## Csta3 (Cystatin A family member 3), Mus musculus

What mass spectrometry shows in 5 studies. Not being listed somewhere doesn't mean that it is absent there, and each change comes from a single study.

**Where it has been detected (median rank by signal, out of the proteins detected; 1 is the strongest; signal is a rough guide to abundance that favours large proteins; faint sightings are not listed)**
• Hoxb8-derived neutrophils | #160 of 3900 (1 study)
• Ba/F3 cells | #3300 of 4900 (1 study)

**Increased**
• RDEB vs wild type, 3-4 weeks old — forepaws of mice — quantified only in RDEB 4 wk (n=3)
• day 4 neutrophils vs day 0 progenitors, control cells — neutrophils differentiated from mouse Hoxb8 cells for 4 days vs mouse Hoxb8 cell-derived progenitors, before differentiation — quantified only in d4 control (n=3)

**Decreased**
• GATA-2 -77 enhancer mutant vs wild type — FACS-sorted blood progenitor cells from mice — 5.9× (n=3)
• Slc6a6 (TauT) knockout vs wild type — Lin-negative leukemia stem cells sorted from spleens of leukemic mice — 5.6× (n=5)